## Proteins of microdissected connective tissue next to feline fibrosarcoma [1-360 of 1802]

Fibrous connective tissue next to fibrosarcomas in domestic cats was taken by laser-capture microdissection from formalin-fixed, paraffin-embedded surgical specimens and analysed by label-free data-independent LC-MS/MS. This unaffected tissue is a normal reference that a tumour-targeting agent would need to avoid. Fibrosarcoma itself arises from fibroblast-like cells, so this is the normal tissue the tumour most resembles.

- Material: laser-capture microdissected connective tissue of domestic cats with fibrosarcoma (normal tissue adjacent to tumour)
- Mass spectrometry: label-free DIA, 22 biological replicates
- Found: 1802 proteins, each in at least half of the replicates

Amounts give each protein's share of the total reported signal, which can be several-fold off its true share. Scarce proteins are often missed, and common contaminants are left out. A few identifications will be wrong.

- COL1A1, Collagen type I alpha 1 chain [M3W2F5] | 2.5%
- A0A5F5XYI0, Ig-like domain-containing protein | 2.4%
- COL3A1, Collagen type III alpha 1 chain [M3WL90] | 2.1%
- M3X4T8, Ig-like domain-containing protein | 1.7%
- PRELP, Proline and arginine rich end leucine rich repeat protein [M3WQY0] | 1.6%
- OGN, Osteoglycin [M3VVG9] | 1.4%
- COL1A2, Collagen type I alpha 2 chain [M3WVN3] | 1.4%
- LUM, Lumican [A0A2I2U619] | 1.4%
- APOA1, Apolipoprotein A1 [M3WPG6] | 0.99%
- DPT, Dermatopontin [M3XE34] | 0.98%
- COL4A1, Collagen type IV alpha 1 chain [M3WLC2] | 0.87%
- COL2A1, Collagen type II alpha 1 chain [M3WJW6] | 0.82%
- HBA, Hemoglobin subunit alpha [P07405] | 0.81%
- DCN, Decorin [M3X0W2] | 0.79%
- A1BG, Alpha-1-B glycoprotein [A0A5F5XCT0] | 0.78%
- M3WP64, Peptidase S1 domain-containing protein | 0.76%
- M3W2K3, Peptidase S1 domain-containing protein | 0.63%
- MARCKS, Myristoylated alanine rich protein kinase C substrate [A0A337S3X0] | 0.61%
- PLOD2, procollagen-lysine 5-dioxygenase [M3X1W7] | 0.55%
- RPS2, 40S ribosomal protein S2 [A0A2I2UQA9] | 0.52%
- HBB, Hemoglobin subunit beta-A/B [P07412] | 0.44%
- A0A337SA21, Ig-like domain-containing protein | 0.42%
- SYNPO2, Synaptopodin 2 [M3XAR0] | 0.39%
- EPHA2, receptor protein-tyrosine kinase [M3WCU0] | 0.37%
- A0A5F5XZ27, Ig-like domain-containing protein | 0.36%
- ALB, Albumin [A0A2I2U7Y0] | 0.36%
- COL5A2, Collagen type V alpha 2 chain [A0A2I2UD65] | 0.34%
- A0A2I2USM8, Ig-like domain-containing protein | 0.33%
- TTR, Transthyretin [M3WEV9] | 0.32%
- A0A5F5XZV0, Complement C3 | 0.3%
- SERPINA1, Serpin family A member 1 [A0A5F5XW04] | 0.28%
- MPZ, Myelin protein P0 [A0A2I2UML3] | 0.28%
- LRRC17, Leucine rich repeat containing 17 [A0A337S4I6] | 0.27%
- ASPN, Asporin [M3WWN6] | 0.27%
- ACTC1, Actin alpha cardiac muscle 1 [M3WK07] | 0.27%
- ELN, Elastin [A0A5F5XF99] | 0.26%
- FBLN5, Fibulin 5 [A0A5F5XQU8] | 0.26%
- M3XE23, Immunoglobulin V-set domain-containing protein | 0.24%
- EML3, EMAP like 3 [M3WAC8] | 0.23%
- FABP4, Fatty acid binding protein 4 [M3WSU7] | 0.22%
- TUBB4A, Tubulin beta chain [A0A5F5Y267] | 0.22%
- CPA3, Carboxypeptidase A3 [M3WTD9] | 0.21%
- SERPINC1, Antithrombin-III [M3WLL8] | 0.21%
- ADIPOQ, Adiponectin, C1Q and collagen domain containing [M3WJN6] | 0.2%
- A0A337SKT0, EF-hand domain-containing protein | 0.2%
- A0A5F5XI37, Lipocalin/cytosolic fatty-acid binding domain-containing protein | 0.19%
- TUBB, Tubulin beta chain [M3X7Z9] | 0.19%
- COL5A1, Collagen type V alpha 1 chain [A0A337SFM5] | 0.19%
- CDSN, Corneodesmosin [M3X143] | 0.19%
- LGALS3, Galectin [A0A337S4Q5] | 0.19%
- JCHAIN, Joining chain of multimeric IgA and IgM [A0A5F5XC52] | 0.19%
- SSBP1, Single-stranded DNA-binding protein, mitochondrial [A0A5F5XEF6] | 0.18%
- BST1, ADP-ribosyl cyclase/cyclic ADP-ribose hydrolase [A0A2I2UYP2] | 0.18%
- MYBPC2, Myosin binding protein C2 [M3VUJ7] | 0.18%
- A0A337S7W6, Ig-like domain-containing protein | 0.18%
- A0A5F5XP19, Ig-like domain-containing protein | 0.18%
- CDC42EP4, CDC42 effector protein 4 [A0A2I2UD98] | 0.18%
- GSK3A, [tau protein] kinase [M3X6U4] | 0.17%
- CSTF2, Cleavage stimulation factor subunit 2 [A0A5F5XJN8] | 0.17%
- PGRMC2, Progesterone receptor membrane component 2 [M3XE48] | 0.17%
- H2AC2, Histone H2A [M3XGB0] | 0.17%
- FAM180B, Family with sequence similarity 180 member B [M3WBK6] | 0.17%
- MFAP4, Microfibril associated protein 4 [A0A337SHC5] | 0.16%
- CALML3, Calmodulin like 3 [A0A2I2U5U0] | 0.16%
- COL5A3, Collagen type V alpha 3 chain [A0A5F5XGI4] | 0.16%
- DHODH, Dihydroorotate dehydrogenase (quinone), mitochondrial [M3WTW7] | 0.16%
- ANXA2, Annexin [A0A337SCD2] | 0.16%
- SOD3, Superoxide dismutase [A0A337SS20] | 0.16%
- GET4, Guided entry of tail-anchored proteins factor 4 [A0A337SVX0] | 0.15%
- M3WKD2, ADP-ribosylhydrolase like 1 | 0.15%
- HP, Haptoglobin [A0A5F5XGD0] | 0.15%
- APOA4, Apolipoprotein A-IV [M3W955] | 0.15%
- NDUFB10, NADH dehydrogenase [ubiquinone] 1 beta subcomplex subunit 10 [M3WFN7] | 0.15%
- EXOSC7, Exosome component 7 [M3XFW7] | 0.15%
- PSMD9, 26S proteasome non-ATPase regulatory subunit 9 [M3WQW2] | 0.15%
- ITIH4, Inter-alpha-trypsin inhibitor heavy chain 4 [A0A5F5Y7V2] | 0.14%
- A0A2I2U5M6, Ig-like domain-containing protein | 0.14%
- CSDE1, Cold shock domain containing E1 [M3X1I7] | 0.14%
- COL9A3, Collagen type IX alpha 3 chain [M3VWG3] | 0.14%
- COL6A1, Collagen type VI alpha 1 chain [M3WLD9] | 0.14%
- COL6A3, Collagen type VI alpha 3 chain [M3WHG4] | 0.14%
- VIM, Vimentin [A0A2I2U8W9] | 0.14%
- SNRPN, Small nuclear ribonucleoprotein-associated protein [M3WVH9] | 0.14%
- LRCH4, Leucine rich repeats and calponin homology domain containing 4 [A0A2I2UCD6] | 0.14%
- SCFD2, Sec1 family domain containing 2 [A0A2I2UBP7] | 0.13%
- TUBB4B, Tubulin beta chain [M3W0Z9] | 0.13%
- CRIP1, Cysteine rich protein 1 [M3WNB8] | 0.13%
- COL6A2, Collagen type VI alpha 2 chain [A0A2I2U2C4] | 0.13%
- NEDD4L, HECT-type E3 ubiquitin transferase [A0A5F5XLP8] | 0.13%
- H2AZ1, Histone H2A [A0A2I2U2D3] | 0.13%
- COL11A1, Collagen type XI alpha 1 chain [A0A337SHF4] | 0.13%
- COL11A2, Collagen type XI alpha 2 chain [A0A2I2U207] | 0.12%
- PODN, Podocan [A0A337SVA3] | 0.12%
- APOC3, Apolipoprotein C-III [M3WSC8] | 0.12%
- A0A5F5XUZ7, WH2 domain-containing protein | 0.12%
- F13A1, Coagulation factor XIII A chain [A0A2I2U5J7] | 0.12%
- LOX, Lysyl oxidase homolog [A0A337S0H4] | 0.12%
- NSUN2, tRNA (cytosine(34)-C(5))-methyltransferase [A0A2I2UHX9] | 0.12%
- TUBB2A, Tubulin beta chain [M3WL16] | 0.12%
- A0A5F5XWQ4, Immunoglobulin C1-set domain-containing protein | 0.12%
- A0A2I2V0U8, Adhesion G protein-coupled receptor E2 | 0.12%
- GPX3, Glutathione peroxidase [A0A2I2V5E5] | 0.12%
- NUP214, Nucleoporin 214 [A0A5F5Y682] | 0.11%
- KIF4A, Kinesin family member 4A [M3W9X8] | 0.11%
- VAMP3, Vesicle associated membrane protein 3 [M3W6N1] | 0.11%
- TXN2, Thioredoxin 2 [M3VW12] | 0.11%
- NEK9, NIMA related kinase 9 [M3X789] | 0.11%
- MYOM1, Myomesin 1 [M3VVV1] | 0.11%
- A0A5F5XM97, Anaphylatoxin-like domain-containing protein | 0.11%
- TTN, Uncharacterized protein [A0A5F5XCP9] | 0.11%
- RPL31, 60S ribosomal protein L31 [A0A2I2U6W8] | 0.11%
- M3VU75, Lipocalin/cytosolic fatty-acid binding domain-containing protein | 0.11%
- TF, Transferrin [A0A5F5Y061] | 0.11%
- ASH2L, ASH2 like, histone lysine methyltransferase complex subunit [A0A2I2UHS5] | 0.11%
- A0A337SA19, Ig-like domain-containing protein | 0.11%
- PRRC2A, Proline rich coiled-coil 2A [A0A2I2V2J6] | 0.11%
- RPL27A, 60S ribosomal protein L27a [M3W9J7] | 0.11%
- AHSG, Alpha-2-HS-glycoprotein [A0A5F5XVZ8] | 0.11%
- A0A2I2U5G8, Fibronectin type-III domain-containing protein | 0.11%
- LOC101094897, Sushi domain-containing protein [A0A5F5Y442] | 0.11%
- GSN, Gelsolin [A0A5F5XIG6] | 0.11%
- NR1I3, Apolipoprotein A-II [M3WN87] | 0.11%
- OLFML1, Olfactomedin like 1 [M3XEX3] | 0.1%
- AOC3, Amine oxidase [A0A337SWK3] | 0.1%
- S100A4, Protein S100 [M3WK06] | 0.1%
- TUBA1C, Tubulin alpha chain [M3WFX6] | 0.1%
- CAVIN1, Caveolae associated protein 1 [M3X6G1] | 0.1%
- CFD, Complement factor D [M3W7H5] | 0.1%
- ALOX5AP, Arachidonate 5-lipoxygenase activating protein [A0A2I2UDS1] | 0.1%
- A0A2I2UPH5, Superoxide dismutase | 0.1%
- PLG, Plasminogen [M3X3T9] | 0.1%
- APOC1, Apolipoprotein C-I [P0DM82] | 0.1%
- EIF3J, Eukaryotic translation initiation factor 3 subunit J [A0A337SFB5] | 0.1%
- GOLGA3, Golgin A3 [M3VYM4] | 0.099%
- SERPINF2, Serpin family F member 2 [M3W5N0] | 0.099%
- TUBA4A, Tubulin alpha chain [A0A2I2UZ20] | 0.097%
- CNOT3, CCR4-NOT transcription complex subunit 3 [M3WJZ2] | 0.097%
- GGA2, Golgi associated, gamma adaptin ear containing, ARF binding protein 2 [M3W3M0] | 0.097%
- SMC1A, Structural maintenance of chromosomes protein [M3WJP4] | 0.096%
- CA2, Carbonic anhydrase [A0A5F5XMJ0] | 0.096%
- MFF, Mitochondrial fission factor [A0A5F5XSR9] | 0.095%
- ACTG1, Actin gamma 1 [M3W6I2] | 0.094%
- ECM1, Extracellular matrix protein 1 [M3WRY2] | 0.093%
- BLVRB, Biliverdin reductase B [A0A5F5XZZ9] | 0.093%
- ITPRID2, ITPR interacting domain containing 2 [A0A337SQ41] | 0.09%
- CFB, Complement C2 [M3W2B8] | 0.089%
- APBB1, Amyloid beta protein binding family B member 1 [A0A5F5XYF4] | 0.088%
- RPL22, Ribosomal protein L22 [A0A2I2UNG3] | 0.088%
- ADA, Adenosine deaminase [A0A5F5XVG8] | 0.086%
- BCAM, Basal cell adhesion molecule (Lutheran blood group) [M3W2U8] | 0.086%
- XPNPEP2, X-prolyl aminopeptidase 2 [M3W8X1] | 0.085%
- CFI, Complement factor I [A0A2I2U350] | 0.084%
- AFM, Afamin [A0A2I2U1Z3] | 0.084%
- PRDX3, Peroxiredoxin 3 [A0A5F5XXB7] | 0.083%
- YWHAE, Tyrosine 3-monooxygenase/tryptophan 5-monooxygenase activation protein epsilon [A0A337SCS9] | 0.083%
- KRT89, IF rod domain-containing protein [M3WZD7] | 0.082%
- SERPINF1, Serpin family F member 1 [M3W5N1] | 0.082%
- PGAM4, Phosphoglycerate mutase [A0A337S2Y5] | 0.081%
- PEBP1, Phosphatidylethanolamine binding protein 1 [A0A2I2ULZ1] | 0.081%
- CKB, creatine kinase [M3W8P6] | 0.08%
- LOC101088902, Sulfotransferase [A0A2I2UVG5] | 0.08%
- CSTA, Cystatin-A [Q8WNR9] | 0.08%
- DCTN1, Dynactin subunit 1 [A0A2I2UWJ5] | 0.08%
- RPL18, Ribosomal protein L18e/L15P domain-containing protein [M3W9Y8] | 0.08%
- MICALL1, MICAL like 1 [A0A5F5XK86] | 0.08%
- IGLV3-22, Immunoglobulin lambda variable 3-22 [A0A2I2V1E8] | 0.08%
- ARF3, ADP ribosylation factor 3 [A0A2I2U8Y1] | 0.079%
- SERPIND1, Serpin family D member 1 [M3W543] | 0.079%
- ACP1, Low molecular weight phosphotyrosine protein phosphatase [A0A337S8L4] | 0.078%
- LAMP2, Lysosomal associated membrane protein 2 [A0A337STH0] | 0.078%
- TCIRG1, V-type proton ATPase subunit a [A0A2I2V5G3] | 0.078%
- DDAH2, dimethylargininase [M3XC02] | 0.077%
- COCH, Cochlin [M3WFG2] | 0.077%
- YDJC, Carbohydrate deacetylase [M3W8T1] | 0.077%
- PPP1R3A, Protein phosphatase 1 regulatory subunit 3A [M3WQW6] | 0.076%
- ST3GAL4, m7GpppX diphosphatase [A0A337S399] | 0.076%
- KPNA6, Importin subunit alpha [A0A2I2V555] | 0.075%
- A0A5F5XFU6, Uncharacterized protein | 0.074%
- CPNE1, Copine 1 [A0A5F5Y3I6] | 0.074%
- C8A, Complement C8 alpha chain [A0A5F5XPJ5] | 0.074%
- LMNA, Lamin A/C [M3WFR2] | 0.073%
- APOH, Beta-2-glycoprotein 1 [A0A5F5XXP1] | 0.073%
- EEF1A2, Elongation factor 1-alpha [A0A5F5XLM1] | 0.072%
- A0A337SVD2, EF-hand domain-containing protein | 0.072%
- S100A10, Protein S100-A10 [M3WD86] | 0.072%
- ACTA1, Actin alpha 1, skeletal muscle [A0A5F5XWN0] | 0.072%
- C7, Complement C7 [M3XAV7] | 0.072%
- LOC101098453, GNAS complex locus [A0A5F5XH68] | 0.072%
- CLU, Clusterin [M3WKP2] | 0.072%
- RPL19, Ribosomal protein L19 [A0A2I2U902] | 0.071%
- M3WGY5, IF rod domain-containing protein | 0.071%
- TBCD, Tubulin-specific chaperone D [M3WJY1] | 0.071%
- PLS1, Plastin 1 [M3X5F7] | 0.07%
- S100A2, Protein S100 [M3WUI8] | 0.07%
- PI16, Peptidase inhibitor 16 [M3WXF2] | 0.07%
- AHCY, Adenosylhomocysteinase [M3W7H0] | 0.07%
- SLC25A24, Solute carrier family 25 member 24 [M3VW64] | 0.069%
- TGM1, Transglutaminase 1 [M3W4C6] | 0.068%
- SH3BGRL3, SH3 domain binding glutamate rich protein like 3 [M3WHM8] | 0.068%
- ADIRF, Adiposis regulatory factor [M3W8Q3] | 0.068%
- CHAF1A, Chromatin assembly factor 1 subunit A [M3WK65] | 0.068%
- CLEC4G, C-type lectin domain family 4 member G [M3VWY2] | 0.067%
- ACTR1A, Actin related protein 1A [M3VWA6] | 0.067%
- NT5E, 5'-nucleotidase [A0A5F5Y2E7] | 0.067%
- CRIP2, Cysteine rich protein 2 [M3VV86] | 0.067%
- YWHAB, Tyrosine 3-monooxygenase/tryptophan 5-monooxygenase activation protein beta [M3WFK3] | 0.066%
- DPYSL2, Dihydropyrimidinase like 2 [A0A2I2UQR1] | 0.066%
- GC, Vitamin D-binding protein [M3W2Z1] | 0.066%
- M3XDV4, Ig-like domain-containing protein | 0.066%
- CDH1, Cadherin 1 [A0A337SG59] | 0.065%
- IGKV4-1, Immunoglobulin kappa variable 4-1 [A0A337S0I7] | 0.065%
- RPL8, 60S ribosomal protein L8 [M3WRT2] | 0.065%
- VAT1, Vesicle amine transport 1 [M3WIA9] | 0.065%
- RPS13, 40S ribosomal protein S13 [A0A5F5XK91] | 0.064%
- LGALS1, Galectin [A0A337SEC0] | 0.064%
- RPS26, 40S ribosomal protein S26 [M3WJU8] | 0.063%
- FBLN1, Fibulin-1 [A0A337SRF9] | 0.063%
- CAPNS1, Calpain small subunit 1 [M3WK60] | 0.063%
- A2M, Alpha-2-macroglobulin [A0A5F5Y1U9] | 0.063%
- A0A2I2UM57, PDZ domain-containing protein | 0.063%
- SCLY, Selenocysteine lyase [M3WQG4] | 0.062%
- ANXA1, Annexin [A0A5F5Y3Q2] | 0.062%
- APOM, Apolipoprotein M [M3W828] | 0.062%
- M3VUG4, IF rod domain-containing protein | 0.062%
- PEPD, Peptidase D [M3W8R0] | 0.062%
- FGG, Fibrinogen gamma chain [A0A5F5XLT1] | 0.062%
- A0A5F5XKU3, Ig-like domain-containing protein | 0.061%
- ANPEP, Alanyl aminopeptidase, membrane [A0A337SS27] | 0.061%
- A0A5F5XG49, Pregnancy zone protein-like | 0.061%
- A0A337S8X8, AHNAK nucleoprotein | 0.061%
- COL4A2, Collagen type IV alpha 2 chain [A0A5F5XGS9] | 0.06%
- UBE2N, Ubiquitin conjugating enzyme E2 N [M3W1V6] | 0.06%
- ALDH16A1, Aldehyde dehydrogenase family 16 member A1 [M3WAY7] | 0.06%
- SFN, Stratifin [A0A5F5Y312] | 0.06%
- A0A337SDR6, Protein S100-A11 | 0.06%
- ATP5F1B, ATP synthase subunit beta [M3WG78] | 0.059%
- ADD1, Adducin 1 [M3XD22] | 0.059%
- CDS2, Phosphatidate cytidylyltransferase [M3X250] | 0.059%
- ANXA5, Annexin [A0A5F5Y7J8] | 0.059%
- C8G, Complement C8 gamma chain [M3VUN7] | 0.058%
- MYL4, Myosin light chain 4 [A0A5F5XV53] | 0.058%
- LAMB2, Laminin subunit beta 2 [M3WC88] | 0.058%
- C1S, Complement C1s [A0A5F5XHF5] | 0.058%
- LAMC1, Laminin subunit gamma 1 [M3WXS7] | 0.057%
- DES, Desmin [A0A337SLT6] | 0.057%
- RAB11B, RAB11B, member RAS onco family [M3WM66] | 0.057%
- M3X837, Ribosomal protein S5 C-terminal domain-containing protein | 0.056%
- PNP, Purine nucleoside phosphorylase [M3W6S5] | 0.056%
- HRG, Histidine rich glycoprotein [M3WJM9] | 0.056%
- PCOLCE, Procollagen C-endopeptidase enhancer [A0A5F5XK05] | 0.055%
- SRSF7, Serine and arginine rich splicing factor 7 [M3WYE6] | 0.055%
- MYLK, Myosin light chain kinase, smooth muscle [A0A337S558] | 0.055%
- SEPTIN7, Septin [M3X872] | 0.055%
- A0A5F5Y6H2, AHNAK nucleoprotein | 0.055%
- A0A337SP31, Galectin | 0.055%
- H2BC17, Histone H2B [A0A2I2USF3] | 0.054%
- RPS20, 40S ribosomal protein S20 [A0A337S771] | 0.054%
- CDCP1, CUB domain containing protein 1 [M3X665] | 0.054%
- F2, Prothrombin [M3WSI8] | 0.054%
- AKR1B1, Aldo-keto reductase family 1 member B [M3WHU0] | 0.054%
- TPD52L2, TPD52 like 2 [A0A337S938] | 0.054%
- PRX, Periaxin [A0A5F5Y361] | 0.054%
- DSC2, Desmocollin 2 [A0A5F5XHZ3] | 0.054%
- ACTB, Actin beta [A0A5F5Y4I0] | 0.054%
- A0A337RXE8, Heat shock protein family A (Hsp70) member 1B | 0.054%
- RAB5C, RAB5C, member RAS onco family [M3VXZ7] | 0.054%
- CMA1, Chymase 1 [A0A5F5XRR5] | 0.053%
- BZW2, Basic leucine zipper and W2 domains 2 [M3WAT8] | 0.053%
- PDCD11, Programmed cell death 11 [M3VYF0] | 0.053%
- UGDH, UDP-glucose 6-dehydrogenase [M3WBQ9] | 0.053%
- NAA25, N-alpha-acetyltransferase 25, NatB auxiliary subunit [M3W152] | 0.053%
- PDIA6, Protein disulfide-isomerase A6 [M3WB33] | 0.053%
- M3X1J5, Peroxiredoxin-5 | 0.053%
- PTMA, Prothymosin alpha [A0A337S1R3] | 0.053%
- SNX3, Sorting nexin-3 [A0A337SAT1] | 0.052%
- PKP1, Plakophilin 1 [M3W2I5] | 0.052%
- TMSB10, Thymosin beta [A0A337SKB3] | 0.052%
- RAC1, Rac family small GTPase 1 [A0A5F5Y0D7] | 0.052%
- PTMS, Parathymosin [M3W6N9] | 0.052%
- VTN, Vitronectin [M3W9I5] | 0.051%
- RPL14, 60S ribosomal protein L14 [M3WN06] | 0.051%
- RPS23, 40S ribosomal protein S23 [M3WAB5] | 0.051%
- RPS8, 40S ribosomal protein S8 [M3XE20] | 0.05%
- SH3BGRL, SH3 domain-binding glutamic acid-rich-like protein [M3X5I6] | 0.05%
- SH3D19, SH3 domain containing 19 [A0A5F5XJI4] | 0.05%
- NAGK, N-acetyl-D-glucosamine kinase [M3WZW7] | 0.05%
- DDT, D-dopachrome tautomerase [M3WBD6] | 0.05%
- FTL, Ferritin light chain [Q2MHN1] | 0.05%
- JUP, Junction plakoglobin [A0A2I2UBN8] | 0.05%
- RPL13, Ribosomal protein L13 [A0A5F5Y728] | 0.05%
- PRDX1, Peroxiredoxin-1 [A0A2I2UZE5] | 0.05%
- CAPG, Capping actin protein, gelsolin like [M3W087] | 0.049%
- ATRN, Attractin [M3W7M4] | 0.049%
- CSTB, Cystatin domain-containing protein [A0A5F5XM37] | 0.049%
- RPL7, Ribosomal protein L7 [A0A2I2V3Z0] | 0.049%
- CD163, CD163 molecule [M3VZG5] | 0.049%
- ARPC4, Actin-related protein 2/3 complex subunit 4 [M3WSL5] | 0.049%
- GNB2, G protein subunit beta 2 [M3X5T9] | 0.049%
- RPL15, Ribosomal protein L15 [M3X6G6] | 0.049%
- RPS25, 40S ribosomal protein S25 [M3VW27] | 0.049%
- HSPB6, Alpha-crystallin A chain [M3W5U0] | 0.048%
- A0A337S8W9, Ribosomal protein lateral stalk subunit P1 | 0.048%
- BANF1, BAF nuclear assembly factor 1 [A0A2I2UEU9] | 0.048%
- THBS1, Thrombospondin 1 [M3WF45] | 0.048%
- PLIN1, Perilipin [A0A337SFV4] | 0.048%
- HYI, Putative hydroxypyruvate isomerase [A0A5F5XBM7] | 0.048%
- SRSF10, Serine and arginine rich splicing factor 10 [A0A337SHS5] | 0.048%
- EFEMP2, EGF containing fibulin extracellular matrix protein 2 [A0A337SCW7] | 0.048%
- PKHD1L1, PKHD1 like 1 [M3X3Z1] | 0.048%
- CD9, CD9 antigen [P40239] | 0.048%
- SELENBP1, Methanethiol oxidase [M3VXE7] | 0.048%
- MYL12A, Myosin light chain 12A [A0A337S230] | 0.047%
- RAB1A, RAB1A, member RAS onco family [A0A5F5XE47] | 0.047%
- DBI, Diazepam binding inhibitor, acyl-CoA binding protein [A0A337SLC2] | 0.047%
- TJP1, Tight junction protein 1 [A0A2I2U4E0] | 0.047%
- FBP1, fructose-bisphosphatase [M3WB78] | 0.047%
- CAV1, Caveolin-1 [A0M8S7] | 0.047%
- SCARA5, Scavenger receptor class A member 5 [M3WU78] | 0.047%
- A0A2I2UE49, Ubiquitin-like domain-containing protein | 0.047%
- M3X7R1, Ig-like domain-containing protein | 0.047%
- NID1, Nidogen 1 [M3WED3] | 0.047%
- ABI3BP, ABI family member 3 binding protein [A0A337SDS2] | 0.047%
- H1-0, H1.0 linker histone [M3X754] | 0.047%
- SCAMP3, Secretory carrier-associated membrane protein [A0A2I2URT1] | 0.046%
- ACTG2, Actin gamma 2, smooth muscle [M3WGC1] | 0.046%
- SORBS1, Sorbin and SH3 domain containing 1 [A0A5F5XDV6] | 0.046%
- FBN1, Fibrillin 1 [M3WMG2] | 0.046%
- ABCA8, ATP binding cassette subfamily A member 8 [A0A2I2U4Z4] | 0.046%
- M3WYX9, C-type lectin domain-containing protein | 0.046%
- KNG1, Kininogen 1 [A0A5F5XVF5] | 0.046%
- H4C4, Histone H4 [M3WSM7] | 0.045%
- ATOX1, Antioxidant 1 copper chaperone [M3W551] | 0.045%
- RPS15A, 40S ribosomal protein S15a [M3WDL6] | 0.045%
- ARSA, Arylsulfatase A [M3WDK2] | 0.045%
- IGFALS, Insulin like growth factor binding protein acid labile subunit [A0A337SDJ8] | 0.045%
- ADPRS, ADP-ribosylserine hydrolase [M3WH03] | 0.045%
- M3VVZ2, RRM domain-containing protein | 0.045%
- CYB5R3, NADH-cytochrome b5 reductase [A0A337RZ16] | 0.045%
- COL18A1, Collagen type XVIII alpha 1 chain [A0A5F5XC75] | 0.045%
- TMEM43, Transmembrane protein 43 [M3VXF0] | 0.044%
- TFG, Trafficking from ER to golgi regulator [M3WSD6] | 0.044%
- HSPB1, Heat shock protein beta-1 [M3WWP2] | 0.044%
- FGA, Fibrinogen alpha chain [M3W022] | 0.044%
- SPTBN1, Spectrin beta chain [A0A2I2UGD2] | 0.044%
- SORBS2, Sorbin and SH3 domain containing 2 [A0A2I2V0K0] | 0.044%
- SSR1, Translocon-associated protein subunit alpha [A0A5F5XPR7] | 0.044%
- TPM3, Tropomyosin 3 [A0A2I2U057] | 0.044%
- SLC4A1, Anion exchange protein [M3VZM4] | 0.044%
- PSMA1, Proteasome subunit alpha type [M3WF05] | 0.044%
- PRDX6, Peroxiredoxin-6 [A0A2I2UL25] | 0.044%
- HTT, Huntingtin [M3W2I3] | 0.044%
- M3WFI9, Carbonyl reductase 2 | 0.044%
- RPL35, 60S ribosomal protein L35 [M3XCH0] | 0.043%
- HADHB, Hydroxyacyl-CoA dehydrogenase trifunctional multienzyme complex subunit beta [M3WLM4] | 0.043%
- SUN1, Sad1 and UNC84 domain containing 1 [M3W3R3] | 0.043%
- ARG1, Arginase [A0A5F5XPS0] | 0.043%
- HSPA2, Heat shock protein family A (Hsp70) member 2 [M3W8G1] | 0.043%
- MIF, Macrophage migration inhibitory factor [A0A5F5XHI0] | 0.043%
- ARPC3, Actin-related protein 2/3 complex subunit 3 [M3W1M4] | 0.043%
- CTHRC1, Collagen triple helix repeat containing 1 [M3W3C1] | 0.043%

Fibrillar collagens I, III and V dominate, joined by small leucine-rich proteoglycans that organise collagen fibrils (lumican, decorin, osteoglycin, PRELP, asporin) and by elastic-fibre proteins elastin and fibulin-5. Plasma proteins, complement and immunoglobulin domains show blood and interstitial fluid in the dissected areas. Myelin protein P0 points to small peripheral nerves caught in some samples.